== DPYSL4 (Dihydropyrimidinase like 4) in Equus caballus ==

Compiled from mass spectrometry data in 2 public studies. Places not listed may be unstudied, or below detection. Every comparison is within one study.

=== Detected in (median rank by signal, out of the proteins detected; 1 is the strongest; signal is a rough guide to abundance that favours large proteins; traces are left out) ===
• common digital extensor tendon: rank 1800 of 3800 (1 study)
• right atrium: rank 1700 of 3000 (1 study)
• left atrium: rank 1900 of 3100 (1 study)

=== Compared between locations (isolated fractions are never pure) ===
• deep digital flexor tendon vs common digital extensor tendon [Equus caballus]: 2.2x lower (n=19)